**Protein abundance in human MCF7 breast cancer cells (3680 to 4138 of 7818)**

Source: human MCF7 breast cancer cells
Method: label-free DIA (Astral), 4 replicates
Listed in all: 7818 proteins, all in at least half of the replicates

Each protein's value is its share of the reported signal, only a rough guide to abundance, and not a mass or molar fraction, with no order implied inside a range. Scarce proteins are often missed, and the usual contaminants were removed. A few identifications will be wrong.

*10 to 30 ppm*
AAR2
AARS2
AARSD1
ABRAXAS2
ACSS2
ACYP1
ACYP2
ADAM9
ADD1
ADIPOR2
ADSS1
AFG2A
AGMAT
AGR3
AHCYL2
AMZ2
ANAPC2
ANKMY2
ANKRD17
ANKRD28
AP1AR
APIP
APPBP2
APPL1
ARHGAP17
ARHGAP8
ARID4A
ARL6IP6
ARMC8
ARMH3
ARR3
ASAP2
ASCC2
ATG16L1
ATG5
ATG9A
ATL2
ATP2C1
ATXN2
B3GALNT1
BAG1
BAG2
BCKDK
BCL10
BCL2L1
BOD1L1
BOLA3
BRAT1
BRD2
BRF1
C1orf174
C6orf132
C6orf47
CA5B
CAPN7
CARMIL1
CC2D1B
CCDC9
CCNB2
CCNY
CCZ1B/CCZ1
CD58
CDAN1
CDC123
CDC16
CDC26
CDC27
CDYL
CEP55
CHAF1B
CHCHD6
CHD1
CHD1L
CHD2
CHMP4C
CHMP7
CIB1
CIC
CISD3
CLASP2
CLCN7
CMC2
CNOT2
COMMD7
COMMD9
COX19
CRELD2
CRYZL1
CST3
CTNNA2
CTNND2
CTSH
D2HGDH
DCAF1
DCAKD
DCUN1D5
DDA1
DDX31
DGUOK
DHODH
DHPS
DLGAP4
DNAAF10
DOCK7
DOHH
DOP1B
DTWD2
ECSIT
EED
EEF2K
EIF2D
EIF4ENIF1
ELF1
ELOA
EML3
ENDOG
EPHA2
EPM2AIP1
EPN2
EPN3
ERCC6L
EXOC6
FADS1
FAHD2A/FAHD2B
FAM107B
FAM241B
FAM3A
FAM76A
FBXO2
FIBP
FLAD1
FMC1
FOXA1
FTO
FUNDC1
FYTTD1
GABPB1
GFRA1
GGA1
GGCX
GINS4
GLT8D1
GM2A
GOLIM4
GPALPP1
GPX4
GTF2B
GTF2H2/GTF2H2C
GTF2H3
GTF3C3
HDAC6
HELZ2
HGH1
HINT3
HLTF
HPF1
HSD3B7
HTRA2
IBA57
ICA1
IMPA1
INPP5K
INTS12
INTS6
IRAK1
ISCA2
KCT2
KCTD15
KHK
KIF22
KIF2C
KIFC1
KIN
KLC4
KNTC1
LAMTOR2
LAMTOR5
LARS2
LENG1
LGALS8
LPP
LRCH1
LRRC41
LRRC57
LRRC7
MADD
MAGED1
MAP3K2
MAP4K5
MAP7D1
MAP7D3
MARK3
MB21D2
MCM3AP
MDC1
MDN1
ME2
MEAK7
MED1
MED17
MED18
MED23
METTL16
METTL3
MFN1
MKRN2
MLH1
MPHOSPH6
MRPL32
MRPL33
MRPS10
MT-CYB
MT-ND4
MTFR1
MTMR1
MZT2B/MZT2A
NAE1
NAPRT
NBAS
NBEAL2
NCAPG2
NCK1
NCKIPSD
NCOA3
NCOA6
NCOR1
NDUFAB1
NECAP1
NELFE
NEMP1
NEU1
NFIC
NHERF2
NHSL3
NMNAT1
NMRAL1
NOM1
NPC1
NPTN
NRDE2
NRF1
NSUN7
NUB1
NUDT4/NUDT4B
NUP43
NUP98
OCRL
OGFOD1
OSBPL10
OSBPL2
OSTC
OXCT1
PACSIN1
PALLD
PARP14
PAXBP1
PCDHB2
PCIF1
PCTP
PDCD2L
PDE4DIP
PDK3
PDPK1/PDPK2P
PEX16
PFDN5
PFKFB3
PHF2
PI4K2A
PIK3C2A
PIK3CB
PITPNM1
PKLR
PKMYT1
PKN2
PLD1
PLD6
PLK1
PNKP
PNMA1
POF1B
POLA2
POLD2
POLD3
POLE
POLR1B
POLR1G
POMT1
PON2
PPCDC
PPP1R11
PPP1R21
PPP2R1B
PPP4R1
PREPL
PRIM2
PRKAB1
PRKCZ
PTCD1
PTGFRN
PTGR2
PTGR3
PTPN12
PTPN18
PTPN3
PTPRK
PTRH1
PTRHD1
RAB11FIP1
RAB29
RAB5B
RAB8B
RABGEF1
RAMAC/RAMACL
RANBP9
RBBP9
RBM19
RBM33
RBM47
RBMX2
RCC1L
REEP4
RELCH
RETSAT
RGS19
RMC1
RP2
RPP14
RPS19BP1
RPS6KA5
RPS6KB2
RRP7A
RSBN1
RSL24D1
RTN2
RUSF1
SAMD1
SCAMP4
SCD5
SCFD2
SCRN2
SDR39U1
SEC14L1
SEC24D
SFXN4
SGPP1
SHC1
SLBP
SLC11A2
SLC12A7
SLC16A7
SLC19A1
SLC25A19
SLC29A1
SLC44A1
SLC4A2
SLC5A6
SLC7A2
SLU7
SMIM12
SNIP1
SNX17
SNX9
SP1
SP3
SPATS2
SPC24
SPC25
SPTY2D1
SRR
SRSF11
ST8SIA4
STC2
STX17
STX18
STX8
SUGP1
SULT1A1
SUOX
SYF2
TAB1
TACC1
TACC3
TAF5
TAF7
TBC1D10A
TBC1D30
TERF2
TEX264
THTPA
TIA1
TIMM21
TIMM22
TMED3
TMEM11
TMEM126A
TMEM128
TMEM63B
TMSB4X
TOM1
TPRG1L
TRADD
TRAPPC1
TRIM56
TRMT5
TRMT6
TRRAP
TSC22D1
TSC22D4
TSPAN6
TSPYL1
TSSC4
TSTD1
TTC19
TTC27
TTF2
TUBD1
TYMS
UAP1
UBFD1
UBQLN4
UBXN4
UCK1
UCKL1
UGT1A6
UQCC1
UQCC2
URB1
URB2
URI1
UROD
USP25
USP48
UTP11
UTP6
VGF
VIRMA
VMP1
VPS13A
VPS18
VPS36
VPS72
WARS2
WDR20
WDR44
WTAP
XPC
XPNPEP3
XRN1
YIPF1
YTHDC2
ZBTB1
ZCCHC8
ZHX2
ZMYM3
ZNF326
ZNF579
ZNF593
ZNF598
ZNG1A/ZNG1B